Solute carrier organic anion transporter family member 1B2 (Slco1b2), Mus musculus

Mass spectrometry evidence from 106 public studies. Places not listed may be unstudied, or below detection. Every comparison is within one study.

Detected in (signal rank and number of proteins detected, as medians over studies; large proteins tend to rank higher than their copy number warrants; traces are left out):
- liver  #790 of 4500 (94 studies, middle half 580 to 1000)
- hepatocytes  #740 of 3900 (5 studies, 650 to 1400)
- liver-recruited macrophages  #1400 of 4600 (1 study)
- primary hepatocytes  #1700 of 4900 (2 studies, 1600 to 1800)
- muscle  #1700 of 3500 (1 study)
- liver sinusoidal endothelial cells  #4100 of 6500 (1 study)

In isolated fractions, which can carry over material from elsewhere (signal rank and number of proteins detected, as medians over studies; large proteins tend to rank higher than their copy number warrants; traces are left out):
- liver, extracellular matrix  #180 of 2800 (1 study)
- liver, membranes  #560 of 3500 (1 study)
- liver, cytoplasm  #840 of 6600 (1 study)

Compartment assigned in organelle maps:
- plasma membrane  liver

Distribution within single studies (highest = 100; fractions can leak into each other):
- liver 100, brain 4, kidney 3
- liver 100, brain 16, kidney 13

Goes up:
- mouse Hepa1-6 hepatoma cells | 6-AN/Cys@ZIF-8 (24 h) vs untreated | 2× (n=4)
- liver of male C57BL/6 mice | NPLC0393 vs no NPLC0393, both with CCl4 | 1.6× (n=3)
- cytoplasmic fraction of livers from 3-month-old C57BL/6 mice | p62 T352A knock-in vs p62 wild type, both with hepatocyte Atg7 knockout | 2.6×

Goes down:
- mitochondria isolated from liver of adult C3H/HeJ mice | DEN-induced tumor vs saline-treated liver | 7.7× (n=8)
- mitochondria isolated from liver of adult C3H/HeJ mice | DEN-induced tumor vs nontumor tissue of DEN-treated mice | 5.9× (n=9)
- liver of C57BL/6N-background mice | Apc/Smad4 intestinal cancer cachexia vs wild-type littermates, females | 1.7× (n=2)
- liver of C57BL/6N-background mice | Apc/Smad4 intestinal cancer cachexia vs wild-type littermates, males | 1.6× (n=2)
- liver of BALB/c nude mice | SEKI melanoma xenograft cachexia vs tumour-free controls, females | 1.4× (n=2)
- liver of BALB/c nude mice | SEKI melanoma xenograft cachexia vs tumour-free controls, males | 1.4× (n=2)
- liver of male C57BL/6 mice | CCl4 vs olive oil control | 1.9× (n=3)
- liver of mice | HPRT1 DsiRNA lipid nanoparticles vs no lipid nanoparticles, wild type | 1.5× (n=3)
- livers of adult female mice after 24 h fasting | hepatocyte Tsc1 knockout with RagA GTP vs wild type | 1.8× (n=4)
- liver of mice | liver-specific Lonp1 knockout vs wild type | 4.9× (n=3)
- cytoplasmic fraction of livers from 3-month-old C57BL/6 mice | hepatocyte-specific Atg7 knockout vs control | 2.3×
- liver of mice | long-acting glucagon analogue vs vehicle, chow diet | 2× (n=4)

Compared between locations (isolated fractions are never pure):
- Mus musculus nuclear extract | kidney vs liver, ZT7 | 3.7× lower (n=3)
- hepatocytes sorted by CD73 and E-cadherin from mouse liver | lobule layer 8 vs lobule layer 1 | 4.5× lower (n=5)
- Mus musculus | liver vs brain | 24× higher (n=2)
- Mus musculus | liver vs brain | 6.1× higher (n=2)
- Mus musculus membranes | lung vs liver | quantified only in Liver untreated (n=3)

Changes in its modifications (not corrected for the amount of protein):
- S290 phosphorylation (Q9JJL3): liver of adult male mice refed for 4 h after an 18 h fast | hepatocyte-specific Lkb1 knockout vs wild type, refed state | 3.8× lower (n=3)
- S290 phosphorylation (Q9JJL3): liver of mice | long-acting glucagon analogue vs vehicle, chow diet | 3.6× lower (n=4)
- S290 phosphorylation (Q9JJL3): liver of mice | long-acting glucagon analogue vs vehicle, wild type on high-fat diet | 5.5× lower (n=4)
- T662 phosphorylation (Q9JJL3): liver of mice | long-acting glucagon analogue vs vehicle, chow diet | 2.9× higher (n=4)